## Homo sapiens SRGAP3 (SLIT-ROBO Rho GTPase-activating protein 3)

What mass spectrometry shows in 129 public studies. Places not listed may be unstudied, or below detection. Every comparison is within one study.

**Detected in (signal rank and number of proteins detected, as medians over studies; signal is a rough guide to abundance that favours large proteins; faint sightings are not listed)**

hippocampal graft (Homo sapiens with Mus musculus); #260 of 7600 (1 study)
iPSC-derived neuronal cells; #370 of 7600 (1 study)
iPSC-derived neural cells; #460 of 8300 (1 study)
pluripotent stem cell-derived neurons; #490 of 4100 (1 study)
CA1 region of hippocampus; #760 of 5300 (1 study)
prefrontal cortex; #1000 of 8500 (1 study)
entorhinal cortex; #760 of 4800 (1 study)
premotor cortex; #700 of 3700 (1 study)
perirhinal cortex; #820 of 4900 (1 study)
iPSC-derived dopaminergic neurons; #1100 of 8800 (1 study)
hippocampus; #820 of 4200 (3 studies, 600 to 1300)
cortical organoids; #1000 of 4900 (4 studies, 280 to 1900)
white matter; #990 of 3600 (3 studies, 180 to 2200)
high-grade glioma; #1100 of 4600 (1 study)
iPSC-derived astrocytes (Homo sapiens with JC polyomavirus); #1400 of 7600 (1 study)
cultured breast cell line; #1500 of 6900 (1 study)
differentiated neural progenitor cells; #1400 of 5900 (1 study)
iPSC-derived cortical neurons; #1400 of 5500 (2 studies, 360 to 2400)
induced neurons; #1400 of 5900 (5 studies, 860 to 1700)
temporal cortex; #1300 of 4800 (2 studies, 1300 to 1400)
brain organoids (Homo sapiens with Oropouche virus); #1600 of 5200 (1 study)
medulloblastoma tumor; #2000 of 8300 (1 study)
differentiated neurons; #1300 of 3200 (1 study)
cerebral organoids; #2000 of 6800 (5 studies, 1200 to 2500)
cerebral cortex; #1900 of 5500 (5 studies, 950 to 2300)
iPSC-derived astrocytes; #2000 of 6100 (2 studies, 1600 to 2500)
iPSC-derived neurons; #2200 of 6900 (5 studies, 1700 to 4200)
motor cortex; #1500 of 3000 (1 study)
cortical neurons; #1200 of 2200 (1 study)
temporal lobe; #1600 of 3800 (1 study)
esophagus; #1100 of 1600 (1 study)
dentate gyrus; #1900 of 4900 (1 study)
middle temporal gyrus; #1600 of 3200 (1 study)
medulloblastoma; #2500 of 7700 (2 studies, 2000 to 3000)
cerebellum; #1700 of 3700 (4 studies, 1500 to 2000)
telencephalic organoids; #2200 of 5900 (1 study)
neural progenitor cells; #2400 of 6500 (4 studies, 1400 to 2700)
sensorimotor cortex; #1700 of 3200 (1 study)
brain; #2100 of 4700 (5 studies, 1700 to 2600)
Purkinje cells; #1800 of 3400 (1 study)
dorsolateral prefrontal cortex; #1700 of 2800 (1 study)
VCaP cells; #2600 of 7100 (1 study)
midbrain organoids; #2100 of 4400 (2 studies, 780 to 3400)
Mast97 cells; #3000 of 8700 (1 study)
double-positive cells; #2400 of 5800 (1 study)
neurons; #2500 of 5800 (1 study)
occipital cortex; #2100 of 3800 (1 study)
iPSC-derived microglia; #2700 of 6500 (1 study)
frontal cortex; #2100 of 3900 (4 studies, 1000 to 2600)
brainstem; #2200 of 4000 (1 study)
olfactory bulb; #1900 of 3000 (2 studies, 1700 to 2100)
frontal lobe; #1900 of 3000 (1 study)
D283 Med cells; #3600 of 9600 (1 study)
parietal cortex; #2200 of 3700 (1 study)
22Rv1 cells; #3200 of 7300 (1 study)
substantia nigra; #2700 of 5000 (2 studies, 2300 to 3100)
neural stem cells; #3700 of 8400 (2 studies, 2500 to 4900)
iPSC-derived midbrain dopaminergic neurons; #3300 of 6800 (2 studies, 3000 to 3600)
iPSC-derived midbrain progenitor cells; #3700 of 6700 (1 study)
LGG275 astrocytoma cells; #3400 of 5300 (1 study)
germinal vesicle oocytes; #3700 of 6000 (1 study)
MAST109 cells; #4600 of 8700 (1 study)
2-cell embryo; #3900 of 6100 (1 study)
HEK293T cells; #4700 of 8500 (2 studies, 3000 to 6300)
HaCaT cells (Homo sapiens with Human alphaherpesvirus 1); #4300 of 6600 (1 study)
blastocyst; #4000 of 5800 (1 study)
urothelial cells; #4600 of 7500 (1 study)
ovarian tumor; #4800 of 8100 (2 studies, 4400 to 5300)
KCNR cells; #5000 of 8700 (1 study)
HaCaT cells; #4400 of 6600 (1 study)
urothelial cells (Homo sapiens with BK polyomavirus); #4700 of 7500 (1 study)
BT-20 cells; #4900 of 8100 (1 study)
embryoid bodies; #5300 of 9000 (1 study)
SH-SY5Y cells; #5300 of 8700 (3 studies, 4700 to 6400)
BE(2)-C cells; #5000 of 7400 (1 study)
renal proximal tubular epithelial cells (Homo sapiens with BK polyomavirus); #5100 of 7500 (1 study)
renal proximal tubular epithelial cells; #5100 of 7500 (1 study)
Merkel cell carcinoma xenograft tumor (Homo sapiens with Mus musculus); #7200 of 11000 (1 study)

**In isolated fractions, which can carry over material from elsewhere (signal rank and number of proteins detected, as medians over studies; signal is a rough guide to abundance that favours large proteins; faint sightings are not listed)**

iPSC-derived astrocytes, extracellular vesicles; #360 of 2700 (1 study)
cerebral cortex, synaptoneurosomes; #570 of 5400 (1 study)
angular gyrus, sarkosyl-insoluble fraction; #680 of 7500 (1 study)
prefrontal cortex, extracellular vesicles; #250 of 820 (1 study)
fetal cortex cerebroids, insoluble extracellular matrix fraction; #470 of 2500 (1 study)
angular gyrus, Sarkosyl-soluble fraction; #1100 of 4000 (1 study)
spinal cord, synaptoneurosomes; #1500 of 5500 (1 study)

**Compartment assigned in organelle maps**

cytosol; NCI-H2009 cells, HEK293 cells, iNeurons
cytosol, including cytoskeleton; HCC827 cells, NCI-H322 cells, U251 cells

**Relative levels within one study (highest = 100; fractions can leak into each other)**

HCC1954 cells 100, SK-BR-3 cells 85, HCC70 cells 52, LCC2 cells 44, down to MCF7 cells 26
BT-20 cells 100, HCC1143 cells 86, MDA-MB-157 cells 75, HCC1419 cells 43, down to CAL-51 cells 27
SUM185PE cells 100, MDA-MB-468 cells 64, HCC2157 cells 41, HCC1599 cells 39, down to MDA-MB-231 cells 26
COG-LL-317 cells 100, MOLT-17 cells 70, MOLT-16 cells 57, COG-LL-332h cells 53, down to SUP-B15 cells 5

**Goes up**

gefitinib (48 h) vs untreated, both with control siRNA, in human A431 epidermoid carcinoma cells: 1.5x (n=3)
day 43 vs day 0 of differentiation, in human cerebral organoids derived from stem cells: 1.7x (n=4)
day 70 vs day 0 of differentiation, in human cerebral organoids derived from stem cells: 2x (n=4)
day 120 vs day 0 of differentiation, in human cerebral organoids derived from stem cells: 2x (n=4)
cortical organoids (IDMA medium) vs undifferentiated iPSCs, in 10-week cortical organoids differentiated from human induced pluripotent stem cells vs human induced pluripotent stem cells (UCLiOO017-A-1 line): quantified only in IDMA organoid (n=3)
cortical organoids (BrainPhys medium) vs undifferentiated iPSCs, in 10-week cortical organoids differentiated from human induced pluripotent stem cells vs human induced pluripotent stem cells (UCLiOO017-A-1 line): quantified only in BrainPhys organoid (n=3)
14 days of differentiation (PBS) vs undifferentiated, in human neural stem cells differentiated in culture for 14 days vs human neural stem cells in culture: 2.1x (n=3)
30 days of differentiation vs undifferentiated stem cells, in human neocortex-derived neuroepithelial stem cell cultures: 5.8x (n=3)
60 days of differentiation vs undifferentiated stem cells, in human neocortex-derived neuroepithelial stem cell cultures: 3.2x (n=3)
90 days of differentiation vs undifferentiated stem cells, in human neocortex-derived neuroepithelial stem cell cultures: 4.9x (n=3)
120 days of differentiation vs undifferentiated stem cells, in human neocortex-derived neuroepithelial stem cell cultures: 4.8x (n=2)
embryoid bodies vs iPSCs, in embryoid bodies differentiated from human hi12 iPSCs vs human hi12 induced pluripotent stem cells: 5.8x (n=3)
embryoid body differentiation vs undifferentiated stem cells, in embryoid bodies differentiated from human H9 embryonic stem cells vs human H9 embryonic stem cells: 2.4x (n=3)
embryoid body differentiation vs undifferentiated stem cells, in embryoid bodies differentiated from human HS980 embryonic stem cells vs human HS980 embryonic stem cells: 2.6x (n=3)
Ngn2-induced neurons (18 days) vs hiPSCs, in human hiPSC-derived Ngn2-induced neurons vs human hiPSCs: 53x (n=2)
day 2 vs day 0 of neuronal differentiation, in H9 human embryonic stem cells differentiating into induced neurons by NGN2 induction: 1.4x (n=2)
day 4 vs day 0 of neuronal differentiation, in H9 human embryonic stem cells differentiating into induced neurons by NGN2 induction: 3x (n=2)
day 6 vs day 0 of neuronal differentiation, in H9 human embryonic stem cells differentiating into induced neurons by NGN2 induction: 6.1x (n=2)
day 8 vs day 0 of neuronal differentiation, in H9 human embryonic stem cells differentiating into induced neurons by NGN2 induction: 6.3x (n=2); this study has 2 more such comparisons
day 17 of differentiation vs day 0, in human induced pluripotent stem cells differentiated into keratinocytes in culture: 1.8x (n=5)
day 7 of neuronal differentiation vs undifferentiated iPSCs, in human KOLF2.1J iPSCs differentiated into neurons in culture: 7.9x (n=5)
day 10 of neuronal differentiation vs undifferentiated iPSCs, in human KOLF2.1J iPSCs differentiated into neurons in culture: 8.8x (n=5)
day 14 of neuronal differentiation vs undifferentiated iPSCs, in human KOLF2.1J iPSCs differentiated into neurons in culture: 11x (n=5)
day 21 of neuronal differentiation vs undifferentiated iPSCs, in human KOLF2.1J iPSCs differentiated into neurons in culture: 14x (n=5)
day 28 of neuronal differentiation vs undifferentiated iPSCs, in human KOLF2.1J iPSCs differentiated into neurons in culture: 11x (n=5)
day 15 of differentiation vs day 0, wild type, in human LUHMES cells differentiated towards neurons in culture: 8.8x (n=3)
squamous cell carcinoma vs adenocarcinoma, in early-stage non-small cell lung cancer tumours: 1.5x (n=32)
long-term estrogen-deprived (LTED) vs parental, both serum-starved and unstimulated, in human MCF7 breast cancer cells: 2.9x (n=3)
long-term estrogen-deprived (LTED) cells in their own estrogen-free medium vs parental cells in normal medium, in human MCF7 breast cancer cells: quantified only in LTED (n=3)
long-term estrogen deprivation vs parental regular medium, in human MCF7 breast cancer cells: 11x (n=3)
differentiation time point 10 vs time point 1, in human iPSC-derived patterned motor neurons: 22x (n=2)
neural progenitor cells vs pluripotent stem cells, in neural progenitor cells differentiated from human induced pluripotent stem cells vs human induced pluripotent stem cells: 7.1x (n=6)
PC3 prostate cancer cells vs benign RWPE-1 cells, both in MEM, in human PC3 prostate cancer cells vs human RWPE-1 benign prostate epithelial cells: 4x (n=3)
day 3 vs day 0 of neuronal induction, 2D culture, in human ReNcell neural stem cells differentiated into neurons: 2.3x (n=2)
day 8 vs day 0 of neuronal induction, 2D culture, in human ReNcell neural stem cells differentiated into neurons: 2.8x (n=2)
day 18 vs day 0 of neuronal induction, 2D culture, in human ReNcell neural stem cells differentiated into neurons: 2.5x (n=2)
day 3 vs day 0 of neuronal induction, 3D culture, in human ReNcell neural stem cells differentiated into neurons: 1.9x (n=2); this study has 2 more such comparisons
differentiation for 10 days vs undifferentiated, wild type, in human SH-SY5Y neuroblastoma cells: 1.5x (n=3)

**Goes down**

c9+FTLD-TDP vs healthy control, in brain tissue from human donors: 3.6x (n=10)
invasive carcinoma vs FOXJ1-negative epithelium, in laser-microdissected epithelial cells from human fallopian tube lesions and high-grade serous carcinoma: 1.6x (n=6)
doxycycline-induced SPG7 E409Q vs uninduced (DMSO), in human HEK cells with inducible His-tagged SPG7: 1.6x (n=5)
NDUFS2 knockout vs wild type, in human HEK293T cells: 2.7x (n=3)
TNFα and IL-1β stimulation (14 days) vs unstimulated, in small extracellular vesicles from the supernatant of human iPSC-derived astrocytes: 2.3x (n=5)
transformed M1B26 cells vs MCF10A cells, in FACS-sorted green-labelled human M1B26 cells (transformed MCF10A derivative) vs FACS-sorted red-labelled human MCF10A breast epithelial cells: 1.5x (n=5)
48 h after enzymatic dissociation vs undissociated monolayer, in human induced pluripotent stem cell-derived retinal pigment epithelium monolayers: 1.5x (n=3)

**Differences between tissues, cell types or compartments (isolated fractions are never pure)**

density fraction 4 (endo-lysosomal-enriched EVs) vs fraction 1 (plasma membrane-enriched EVs), in extracellular vesicles isolated by density gradient from postmortem brain tissue of individuals with Alzheimer's disease: 2x higher (n=8)
isolated cerebral vessels vs bulk cortical tissue, in cortical brain tissue of healthy adult humans: 3.6x lower (n=4)
neurites vs somata, wild-type ZNF804A, in Homo sapiens iPSC-derived cortical neurons: 1.7x higher (n=5)
nucleus vs cytosol, in human neural stem cells: 1.7x lower (n=4)
white matter vs cortex in control brain, in laser-microdissected formalin-fixed post-mortem human brain tissue: 18x higher (n=3)

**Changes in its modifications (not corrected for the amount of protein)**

S1011 phosphorylation (O43295): 10% serum (10 min) vs untreated, in human ML-1 cells: 10x higher (n=4)
S1011 phosphorylation (O43295): SCF (30 min) vs untreated, in human skin-derived mast cells cultured from skin: quantified only in SCF 30 min (n=3)
S1011 phosphorylation (O43295): SCF (30 min) vs untreated, in human skin-derived mast cells cultured from foreskin tissue: quantified only in SCF 30 min (n=3)
S1029 phosphorylation (O43295): 10% serum (10 min) vs untreated, in human ML-1 cells: 130x higher (n=4)
S837 phosphorylation (O43295): 10% serum (10 min) vs untreated, in human HaCaT cells: 18x higher (n=4)
S837 phosphorylation (O43295): SCF (8 min) vs untreated, in human skin-derived mast cells cultured from skin: quantified only in SCF 8 min (n=3)
S858 phosphorylation (O43295): 10% serum (10 min) vs untreated, in human cardiac myocytes (HCM) in culture: 2.5x higher (n=4)
S858 phosphorylation (O43295): bFGF (50 ng/ml, 5 min) vs PBS, both with DMSO pretreatment, in human D425 medulloblastoma cells: 2.1x higher (n=3)
S858 phosphorylation (O43295): bFGF (50 ng/ml, 5 min) vs PBS, both with Prostetin pretreatment, in human D425 medulloblastoma cells: 2.8x higher (n=3)
S858 phosphorylation (O43295): MRTX1257 (24 h) vs DMSO, in human NCI-H358 lung cancer cells: 1.4x lower (n=4)
S858 phosphorylation (O43295): 10% serum (10 min) vs untreated, in human HaCaT cells: 4.1x higher (n=4)
S858 phosphorylation (O43295): 10% serum (10 min) vs untreated, in human ML-1 cells: 1.8x higher (n=4)
S858 phosphorylation (O43295): 4 days vs 0 min of differentiation, in human pluripotent stem cells differentiating into cerebral organoids: 3.6x higher (n=4)
S858 phosphorylation (O43295): 8 days vs 0 min of differentiation, in human pluripotent stem cells differentiating into cerebral organoids: 10x higher (n=4)
S874 phosphorylation (O43295): MRTX1257 (24 h) vs DMSO, in human NCI-H358 lung cancer cells: 1.4x higher (n=4)
S874 phosphorylation (O43295): MRTX1257 (72 h) vs DMSO, in human NCI-H358 lung cancer cells: 2.9x higher (n=4)
S874 phosphorylation (O43295): 4 days vs 0 min of differentiation, in human pluripotent stem cells differentiating into cerebral organoids: 3.8x higher (n=4)
S874 phosphorylation (O43295): 8 days vs 0 min of differentiation, in human pluripotent stem cells differentiating into cerebral organoids: 6.6x higher (n=4)
S908 phosphorylation (O43295): long-term estrogen-deprived (LTED) vs parental, both serum-starved and unstimulated, in human MCF7 breast cancer cells: 7.3x higher (n=3)
S908 phosphorylation (O43295): 4 days vs 0 min of differentiation, in human pluripotent stem cells differentiating into cerebral organoids: 1.8x higher (n=4)
S908 phosphorylation (O43295): 8 days vs 0 min of differentiation, in human pluripotent stem cells differentiating into cerebral organoids: 4.2x higher (n=4)
S919 phosphorylation (O43295): 4 days vs 0 min of differentiation, in human pluripotent stem cells differentiating into cerebral organoids: 2.9x higher (n=4)
S919 phosphorylation (O43295): 8 days vs 0 min of differentiation, in human pluripotent stem cells differentiating into cerebral organoids: 6.2x higher (n=4)
S922 phosphorylation (O43295): 10% serum (10 min) vs untreated, in human HaCaT cells: 12x lower (n=4)
S948 phosphorylation (O43295): 4 days vs 0 min of differentiation, in human pluripotent stem cells differentiating into cerebral organoids: 4.5x higher (n=4)
S948 phosphorylation (O43295): 8 days vs 0 min of differentiation, in human pluripotent stem cells differentiating into cerebral organoids: 9.8x higher (n=4)